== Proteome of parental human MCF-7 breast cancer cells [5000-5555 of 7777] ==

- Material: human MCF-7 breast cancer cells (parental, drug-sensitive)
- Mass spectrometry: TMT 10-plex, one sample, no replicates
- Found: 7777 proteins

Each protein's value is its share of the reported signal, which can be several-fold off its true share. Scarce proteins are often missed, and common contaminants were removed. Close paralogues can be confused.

rank	gene	accession	amount (ppm)
5000	METTL26	A0A087WYU2	22
5001	CDC123	O75794	22
5002	TDP2	O95551	22
5003	GBA2	Q9HCG7	22
5004	MTFMT	Q96DP5	22
5005	GSTCD	Q8NEC7	22
5006	IFITM3	Q01628	22
5007	TMED8	Q6PL24	22
5008	EML1	A0A3B3IU69	22
5009	NDUFAF6	Q330K2	22
5010	FAM83G	A6ND36	22
5011	MMP15	P51511	22
5012	KMT2C	Q8NEZ4	22
5013	ALKBH4	Q9NXW9	22
5014	HIRIP3	Q9BW71	22
5015	ATRAID	Q6UW56	22
5016	CKS1B	P61024	22
5017	RPL36AL	Q969Q0	22
5018	CBL	A0A0U1RQX8	22
5019	PHKA2	P46019	22
5020	ARHGEF12	Q9NZN5	22
5021	BCL2L12	Q9HB09	22
5022	TMEM168	Q9H0V1	22
5023	TBC1D2	Q9BYX2	22
5024	CRYZL1	O95825	22
5025	TUBGCP3	Q96CW5	22
5026	ALAD	P13716	22
5027	ZNF428	Q96B54	22
5028	FAM76B	Q5HYJ3	22
5029	TMEM68	Q96MH6	22
5030	DGCR8	Q8WYQ5	22
5031	PIK3R1	P27986	22
5032	STRN4	Q9NRL3	22
5033	FCSK	Q8N0W3	22
5034	UBAC2	Q8NBM4	22
5035	CEP170B	Q9Y4F5	22
5036	GDPD1	Q8N9F7	22
5037	PSTPIP2	Q9H939	22
5038	MT-CYB	P00156	22
5039	MTHFSD	Q2M296	22
5040	CRYL1	Q9Y2S2	22
5041	COBL	O75128	22
5042	BLOC1S3	Q6QNY0	22
5043	PHLDB2	Q86SQ0	22
5044	CACUL1	Q86Y37	22
5045	RHOC	Q5JR08	22
5046	NHLRC3	Q5JS37	22
5047	ZNF616	Q08AN1	22
5048	TAF9B	Q9HBM6	22
5049	USP30	Q70CQ3	22
5050	SELENOO	Q9BVL4	22
5051	WBP2	Q969T9	22
5052	ALKBH1	Q13686	22
5053	AGPAT1	Q99943	22
5054	SSBP4	Q9BWG4	22
5055	MRPL42	Q9Y6G3	22
5056	CBR3	O75828	22
5057	WASF1	Q5SZK5	22
5058	AAR2	A0A7P0T8J7	22
5059	ITM2B	Q9Y287	22
5060	TXNL4B	Q9NX01	22
5061	METTL2B	Q6P1Q9	22
5062	PRELID3B	Q9Y3B1	22
5063	SCAI	Q8N9R8	22
5064	SMURF2	Q9HAU4	22
5065	PTRH1	Q86Y79	22
5066	ANK2	A0A5F9ZHN5	22
5067	CBX6	O95503	22
5068	ATP11A	H0Y547	22
5069	TRIM65	Q6PJ69	22
5070	TSC1	A0A2R8Y5N2	22
5071	NCAPH2	A0A0A6YYG7	22
5072	TRAFD1	O14545	22
5073	PIP4P1	Q86T03	22
5074	AGO1	Q9UL18	22
5075	GINS1	Q14691	22
5076	TMEM9	Q9P0T7	22
5077	ASXL2	E7EWD6	22
5078	RCOR3	Q9P2K3	22
5079	IMPA1	P29218	22
5080	PLEKHG3	A0A0U1RR71	21
5081	CARHSP1	Q9Y2V2	21
5082	TMEM260	Q9NX78	21
5083	RBIS	Q8N0T1	21
5084	SDC1	P18827	21
5085	CLK2	B1AVT0	21
5086	TTC4	O95801	21
5087	SLC20A2	Q08357	21
5088	EPHB2	B1AKC9	21
5089	SLC35E1	H7C1I0	21
5090	MED11	Q9P086	21
5091	ZNHIT2	Q9UHR6	21
5092	NKAP	A0A494C050	21
5093	ALG13	A0A087WX43	21
5094	RASSF9	O75901	21
5095	MRPL20	Q9BYC9	21
5096	WDR81	Q562E7	21
5097	PCTP	Q9UKL6	21
5098	TNS3	Q68CZ2	21
5099	SIKE1	Q9BRV8	21
5100	PDZK1	Q5T2W1	21
5101	QSER1	Q2KHR3	21
5102	PHACTR4	Q8IZ21	21
5103	POP4	O95707	21
5104	CNOT7	Q9UIV1	21
5105	CIAO2A	Q9H5X1	21
5106	COX19	Q49B96	21
5107	CHM	P24386	21
5108	RMND5A	Q9H871	21
5109	RABAC1	Q9UI14	21
5110	GNE	A0A7I2SU25	21
5111	MAD2L1BP	Q15013	21
5112	ZNF740	Q8NDX6	21
5113	FSD1	M0R366	21
5114	FAM120C	Q9NX05	21
5115	TSC22D3	Q99576	21
5116	S100P	P25815	21
5117	KIF13A	Q9H1H9	21
5118	PIK3CB	P42338	21
5119	ZNF292	J3KNV1	21
5120	SLC30A7	Q8NEW0	21
5121	TRMT2B	Q96GJ1	21
5122	KIF13B	Q9NQT8	21
5123	RAD17	A0A0G2JPT5	21
5124	STK24	Q9Y6E0	21
5125	RSRC2	Q7L4I2	21
5126	SIPA1L3	O60292	21
5127	NEK7	Q8TDX7	21
5128	RWDD1	Q9H446	21
5129	ZNF106	Q9H2Y7	21
5130	UBE2G1	P62253	21
5131	MLF2	Q15773	21
5132	MAP2K4	P45985	21
5133	NUBP2	Q9Y5Y2	21
5134	GMEB2	Q5JTV1	21
5135	LDLRAP1	Q5SW96	21
5136	CHD9	Q3L8U1	21
5137	NUDT3	O95989	21
5138	MFSD5	Q6N075	21
5139	GINS2	Q9Y248	21
5140	MICALL1	B0QY91	21
5141	KNL1	Q8NG31	21
5142	NFKBIB	Q15653	21
5143	ACSL4	O60488	21
5144	CASP7	Q5SVL2	21
5145	USP4	Q13107	21
5146	GRK6	F8W9W2	21
5147	SMG9	Q9H0W8	21
5148	MAN2A2	P49641	21
5149	LYPLAL1	Q5VWZ2	21
5150	HMGA2	P52926	21
5151	KCTD3	Q9Y597	21
5152	KNSTRN	Q9Y448	21
5153	CCND1	P24385	21
5154	BACC1	Q8IXM2	21
5155	NFIX	C9JWJ8	21
5156	POLE3	Q9NRF9	21
5157	B4GALT1	P15291	21
5158	MGLL	Q99685	21
5159	HS1BP3	Q53T59	21
5160	CHEK1	O14757	20
5161	B4GALNT1	Q00973	20
5162	ASAP2	O43150	20
5163	PPP2R1B	P30154	20
5164	SLCO4A1	E1P5H9	20
5165	SMG7	E9PD50	20
5166	SELENOW	P63302	20
5167	ADCK5	Q3MIX3	20
5168	PLEKHO2	Q8TD55	20
5169	ZMIZ1	Q9ULJ6	20
5170	PLXNA3	P51805	20
5171	BLOC1S5	Q8TDH9	20
5172	TRAPPC2L	H3BP13	20
5173	EPB41L4B	Q9H329	20
5174	LRCH1	Q9Y2L9	20
5175	SUPT20H	F6S7C4	20
5176	KRAS	P01116	20
5177	MICAL1	Q8TDZ2	20
5178	KMT5C	Q86Y97	20
5179	TXNDC11	Q6PKC3	20
5180	POLB	E7EW18	20
5181	MAP1LC3A	Q9H492	20
5182	CCNB2	O95067	20
5183	GGA1	Q9UJY5	20
5184	FLYWCH1	Q4VC44	20
5185	TDG	G8JL98	20
5186	TMEM132A	Q24JP5	20
5187	PWWP2A	Q96N64	20
5188	ZNF516	Q92618	20
5189	PIH1D1	Q9NWS0	20
5190	AIDA	Q96BJ3	20
5191	IPO13	O94829	20
5192	FASTKD1	Q53R41	20
5193	C5orf24	Q7Z6I8	20
5194	ACYP1	G3V2U7	20
5195	ATP1A3	A0A0A0MT26	20
5196	CLGN	O14967	20
5197	IBTK	E7EPI0	20
5198	MCUB	Q9NWR8	20
5199	EIF4ENIF1	B1AKL4	20
5200	MED4	Q9NPJ6	20
5201	ENGASE	Q8NFI3	20
5202	CLK1	P49759	20
5203	EIF1AD	E9PS76	20
5204	INO80B	Q9C086	20
5205	SLC37A4	U3KQS2	20
5206	TXNIP	Q9H3M7	20
5207	KBTBD6	Q86V97	20
5208	DNLZ	Q5SXM8	20
5209	MTF2	Q9Y483	20
5210	ATM	Q13315	20
5211	PDCD2L	Q9BRP1	20
5212	RIPK2	O43353	20
5213	ZBTB4	Q9P1Z0	20
5214	TIMM22	Q9Y584	20
5215	NXT1	Q9UKK6	20
5216	OSGEP	Q9NPF4	20
5217	NIT1	Q86X76	20
5218	TSC22D1	Q15714	20
5219	POLR3D	P05423	20
5220	KIF18B	A0A494BYR6	20
5221	YIPF5	Q969M3	20
5222	ZNF267	Q14586	20
5223	MAP3K20	Q9NYL2	20
5224	ZNF652	Q9Y2D9	20
5225	PTPN9	A0A0A0MR09	20
5226	SFXN5	Q8TD22	20
5227	DHX57	Q6P158	20
5228	PEX19	Q5QNY5	20
5229	DNM3	E5RHK8	20
5230	PHLDB3	Q6NSJ2	20
5231	NDUFB1	O75438	20
5232	SYNJ2	O15056	20
5233	KIF3A	Q9Y496	20
5234	XPO6	Q96QU8	20
5235	ARHGEF11	O15085	20
5236	B4GALT7	Q9UBV7	20
5237	BCL7C	Q8WUZ0	20
5238	SAYSD1	Q9NPB0	20
5239	NECTIN1	Q15223	20
5240	LAMTOR3	Q9UHA4	20
5241	PPP1R12C	Q9BZL4	20
5242	CCPG1	Q9ULG6	20
5243	TIMM10B	Q9Y5J6	20
5244	UNC13D	Q70J99	20
5245	RPS6KA4	O75676	19
5246	NFAT5	O94916	19
5247	MYH7	P12883	19
5248	JUND	P17535	19
5249	EFR3A	Q14156	19
5250	AP1G2	O75843	19
5251	MSL3	Q8N5Y2	19
5252	PTPN13	Q12923	19
5253	KIAA1671	Q9BY89	19
5254	PLCB1	Q9NQ66	19
5255	PPP1CC	P36873	19
5256	UBE2D3	P61077	19
5257	RABEPK	Q7Z6M1	19
5258	ANKRD11	Q6UB99	19
5259	STK32C	Q86UX6	19
5260	URI1	O94763	19
5261	PCNX3	Q9H6A9	19
5262	ITSN1	Q15811	19
5263	SPDEF	O95238	19
5264	TDRD3	Q9H7E2	19
5265	SIX4	Q9UIU6	19
5266	EHBP1L1	Q8N3D4	19
5267	RELCH	A0A2R8Y566	19
5268	SPAG7	I3L4C3	19
5269	QDPR	P09417	19
5270	MTM1	Q13496	19
5271	PSMB9	A2ACR1	19
5272	UBE2D1	P51668	19
5273	PAK1	Q13153	19
5274	PDCD2	Q16342	19
5275	LIAS	O43766	19
5276	AP5Z1	O43299	19
5277	ELF3	P78545	19
5278	ABI1	Q8IZP0	19
5279	CTSH	P09668	19
5280	MAGI3	Q5TCQ9	19
5281	POGK	Q9P215	19
5282	LPIN3	Q9BQK8	19
5283	REPIN1	Q9BWE0	19
5284	CNPY4	Q8N129	19
5285	ISCA2	Q86U28	19
5286	GCFC2	P16383	19
5287	RAD51C	J3QKK3	19
5288	PRPF18	Q5T9P7	19
5289	TBC1D30	Q9Y2I9	19
5290	PFKFB3	A0A1W2PR17	19
5291	L3HYPDH	Q96EM0	19
5292	ZDHHC5	Q9C0B5	19
5293	CCDC97	Q96F63	19
5294	RTL8A	Q9BWD3	19
5295	BCOR	H7BZ37	19
5296	IFT56	A0AVF1	19
5297	CDCA3	Q99618	19
5298	FDX1	P10109	19
5299	NDUFC1	O43677	19
5300	FAM3A	P98173	19
5301	MAPKAP1	Q9BPZ7	19
5302	MED8	Q96G25	19
5303	ZBTB33	Q86T24	19
5304	ZNF93	A0A1W2PNY2	19
5305	ZNF574	Q6ZN55	19
5306	TNIP1	Q15025	19
5307	TJAP1	Q5JTD0	19
5308	KDM4A	O75164	19
5309	ALKBH2	Q6NS38	19
5310	CCDC117	Q8IWD4	19
5311	NAGA	P17050	19
5312	GTF2H3	F5GXG6	19
5313	ATXN1	P54253	19
5314	SLC7A11	Q9UPY5	19
5315	FKBP1A	F6T7Q3	19
5316	ATG4B	Q9Y4P1	19
5317	CHCHD4	Q8N4Q1	19
5318	GGPS1	O95749	19
5319	GPATCH2	Q9NW75	19
5320	TOLLIP	Q9H0E2	19
5321	TRADD	Q15628	18
5322	BCAT1	P54687	18
5323	GPRC5C	J9JIE0	18
5324	PON2	A0A0J9YXF2	18
5325	INSR	P06213	18
5326	PEA15	Q15121	18
5327	PHLDB1	Q86UU1	18
5328	GFER	P55789	18
5329	ESPL1	Q14674	18
5330	LZTS2	Q9BRK4	18
5331	CEACAM6	P40199	18
5332	IFT27	Q9BW83	18
5333	UQCC4	Q4G0I0	18
5334	DDA1	Q9BW61	18
5335	DCAF4	Q8WV16	18
5336	CAB39L	Q5TAW7	18
5337	PLSCR1	O15162	18
5338	COBLL1	Q53SF7	18
5339	DTD2	Q96FN9	18
5340	PIGU	Q9H490	18
5341	ANAPC10	Q9UM13	18
5342	AKAP10	O43572	18
5343	IFT74	Q96LB3	18
5344	GLMN	Q92990	18
5345	NOMO1	A0A0G2JN29	18
5346	KLF16	Q9BXK1	18
5347	ARHGAP39	Q9C0H5	18
5348	RGL2	O15211	18
5349	EFNB1	P98172	18
5350	RARG	P13631	18
5351	COL12A1	Q99715	18
5352	ITCH	A0A590UJQ1	18
5353	ANKRD46	J3KP26	18
5354	PIGQ	B8ZZ31	18
5355	LIG4	A0A0C4DGV9	18
5356	COMMD10	D6RJ90	18
5357	VIPAS39	G3V4K3	18
5358	PALM	O75781	18
5359	ZNF627	Q7L945	18
5360	WWP1	Q9H0M0	18
5361	BRAP	J3KNN7	18
5362	MPV17L2	Q567V2	18
5363	WDR73	Q6P4I2	18
5364	COMMD9	Q9P000	18
5365	TOMM40L	Q969M1	18
5366	RHOD	O00212	18
5367	TMEM59	Q9BXS4	18
5368	EFEMP1	Q12805	18
5369	PLA2G15	Q8NCC3	18
5370	SAMD9	Q5K651	18
5371	RNF123	Q5XPI4	18
5372	RPS27	P42677	18
5373	POMK	Q9H5K3	18
5374	TMEM179B	Q7Z7N9	18
5375	ZKSCAN8	Q15776	18
5376	MED13L	A0A3B3IRX3	18
5377	AGR3	Q8TD06	18
5378	SERF2	P84101	18
5379	ZFP62	Q8NB50	18
5380	AAMDC	E9PNP3	18
5381	MON1B	Q7L1V2	18
5382	XYLB	O75191	18
5383	CDKN2AIPNL	Q96HQ2	18
5384	SPG11	A0A804HK59	18
5385	TRNAU1AP	Q9NX07	18
5386	TTC9C	E9PKV8	18
5387	CWC25	Q9NXE8	18
5388	TUT7	Q5VYS8	18
5389	ARNT	P27540	18
5390	HMOX1	P09601	18
5391	SEC22A	Q96IW7	18
5392	CMTR2	Q8IYT2	18
5393	RYBP	Q8N488	18
5394	CDC42EP1	Q00587	18
5395	MAP9	E7ETZ8	18
5396	RPS6KB2	Q9UBS0	18
5397	ACBD6	Q9BR61	18
5398	SAPCD2	Q86UD0	18
5399	SLC5A3	P53794	18
5400	NEBL	O76041	18
5401	PUS10	Q3MIT2	18
5402	MAOA	P21397	18
5403	CTTNBP2NL	Q9P2B4	18
5404	GINM1	Q9NU53	18
5405	TMEM147	Q9BVK8	17
5406	ACTR6	Q9GZN1	17
5407	ARL6IP6	Q8N6S5	17
5408	GORAB	Q5T7V8	17
5409	C6orf89	Q6UWU4	17
5410	UBTD2	Q8WUN7	17
5411	POLE2	P56282	17
5412	TAF10	Q12962	17
5413	BAK1	Q16611	17
5414	NSUN6	Q8TEA1	17
5415	SSNA1	O43805	17
5416	ING1	Q9UK53	17
5417	GPALPP1	A0A0A0MRI1	17
5418	PCDHA6	Q9UN73	17
5419	CENPE	Q02224	17
5420	RPAIN	Q86UA6	17
5421	HDDC3	Q8N4P3	17
5422	CENPI	Q92674	17
5423	GNA12	Q03113	17
5424	TRUB2	O95900	17
5425	SERINC1	Q9NRX5	17
5426	CCDC186	Q7Z3E2	17
5427	UNC93B1	Q9H1C4	17
5428	RUFY2	Q8WXA3	17
5429	FBXL6	Q8N531	17
5430	SLAIN2	Q9P270	17
5431	MED31	Q9Y3C7	17
5432	PRDM10	Q9NQV6	17
5433	CDKN1B	P46527	17
5434	SIRT7	Q9NRC8	17
5435	ZDHHC20	Q5W0Z9	17
5436	GPX8	Q8TED1	17
5437	SLC25A40	Q8TBP6	17
5438	RWDD4	K4DI92	17
5439	DENND3	E9PF32	17
5440	PYROXD2	Q8N2H3	17
5441	MED25	M0QZQ2	17
5442	FOXP4	B7ZBM3	17
5443	OVCA2	Q8WZ82	17
5444	SUZ12	Q15022	17
5445	ZNF595	Q8IYB9	17
5446	FBXL19	H7C112	17
5447	CHMP7	Q8WUX9	17
5448	ZNF644	Q9H582	17
5449	FCHSD1	Q86WN1	17
5450	A0A2R8YFF1	A0A2R8YFF1	17
5451	MAPK13	O15264	17
5452	DCP2	Q8IU60	17
5453	JMJD1C	A0A1W2PNZ9	17
5454	MMAA	Q8IVH4	17
5455	STAT2	P52630	17
5456	METTL15	A6NJ78	17
5457	SMYD3	Q9H7B4	17
5458	ADISSP	Q9GZN8	17
5459	BLTP3A	Q6BDS2	17
5460	TMEM223	A0PJW6	17
5461	ZKSCAN1	E9PC66	17
5462	GULP1	Q9UBP9	17
5463	GGA3	Q9NZ52	17
5464	C5orf22	Q49AR2	17
5465	ZNF385A	Q96PM9	17
5466	KCT2	Q8NC54	17
5467	ZDHHC17	Q8IUH5	17
5468	RC3H1	Q5TC82	17
5469	DHRSX	Q8N5I4	17
5470	PANX1	Q96RD7	17
5471	N4BP1	O75113	17
5472	USP22	Q9UPT9	17
5473	ATE1	F5GXE4	17
5474	FAM111B	Q6SJ93	17
5475	IFT122	Q9HBG6	17
5476	NAXD	A0A7P0T9D8	17
5477	TASP1	Q9H6P5	17
5478	NCOA2	E7EWM1	17
5479	ST3GAL4	A0A7P0RGI5	17
5480	ARL14EP	Q8N8R7	17
5481	TULP3	O75386	17
5482	THEM4	Q5T1C6	17
5483	SLC30A6	B5MCR8	17
5484	TC2N	Q8N9U0	17
5485	ADCY6	O43306	17
5486	IFIT3	O14879	17
5487	NDUFA3	S4R3I5	17
5488	TXN2	Q99757	17
5489	PSEN1	E7ES96	17
5490	GABARAP	O95166	17
5491	ARHGDIB	P52566	17
5492	TEDC2	Q7L2K0	17
5493	RIOK1	Q9BRS2	17
5494	EHBP1	Q8NDI1	17
5495	PRDM15	E7ER26	17
5496	PLEKHA1	Q5RGS4	16
5497	GNAI1	P63096	16
5498	BANP	A0A804HKG3	16
5499	B4GALT4	O60513	16
5500	BLTP3B	A0JNW5	16
5501	MAP2K7	O14733	16
5502	SLC39A14	Q15043	16
5503	ZNF738	A0A804HJ59	16
5504	LCN2	P80188	16
5505	NYNRIN	Q9P2P1	16
5506	WDR20	Q8TBZ3	16
5507	SPIRE1	Q08AE8	16
5508	CDS2	O95674	16
5509	IFIT5	A0A7P0TBP9	16
5510	IGSF1	Q8N6C5	16
5511	KANSL2	H0YIQ8	16
5512	SMIM20	Q8N5G0	16
5513	GPAM	Q9HCL2	16
5514	GNB4	Q9HAV0	16
5515	CCDC88C	Q9P219	16
5516	TIPIN	H3BU04	16
5517	ARID3A	Q99856	16
5518	IFT140	Q96RY7	16
5519	ITPRIP	Q8IWB1	16
5520	BRMS1	H0YCF7	16
5521	STARD3NL	O95772	16
5522	MSTO1	A0A3B3IUD2	16
5523	DPP8	Q6V1X1	16
5524	AASDHPPT	Q9NRN7	16
5525	TSSC4	Q9Y5U2	16
5526	ZFYVE1	G3V5N8	16
5527	CTDNEP1	O95476	16
5528	DOT1L	Q8TEK3	16
5529	LRCH3	Q96II8	16
5530	SC5D	O75845	16
5531	CHAC2	Q8WUX2	16
5532	CA5B	Q9Y2D0	16
5533	SLC43A2	Q8N370	16
5534	FZD2	Q14332	16
5535	VPS35L	C9J7I2	16
5536	PBX1	H0YLF5	16
5537	EPC2	Q52LR7	16
5538	METTL18	O95568	16
5539	TOP1MT	Q969P6	16
5540	RBSN	Q9H1K0	16
5541	CD109	Q6YHK3	16
5542	NRP1	E9PEP6	16
5543	PEX11A	H0YMC7	16
5544	CCDC71	Q8IV32	16
5545	DERL2	Q9GZP9	16
5546	GINS3	Q9BRX5	16
5547	RXRB	P28702	16
5548	ZFAND2B	Q8WV99	16
5549	TSPAN31	F8VS78	16
5550	TCEA2	A0A0A0MT58	16
5551	MAP1A	E9PGC8	16
5552	CEP152	O94986	16
5553	THTPA	Q9BU02	16
5554	NSRP1	A0A024QZ33	16
5555	ENPP4	Q9Y6X5	16